**Tb927.1.3270 – BRO1 domain-containing protein in Trypanosoma brucei**

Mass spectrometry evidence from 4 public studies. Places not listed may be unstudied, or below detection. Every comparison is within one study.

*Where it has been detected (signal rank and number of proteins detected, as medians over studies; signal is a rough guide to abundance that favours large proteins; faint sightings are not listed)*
* bloodstream-form parasites (Trypanosoma brucei brucei with Mus musculus) [rank 1700 of 5300 (1 study)]
* cultured cells [rank 1700 of 3800 (2 studies, 1600 to 1700)]
* bloodstream form [rank 2400 of 3900 (1 study)]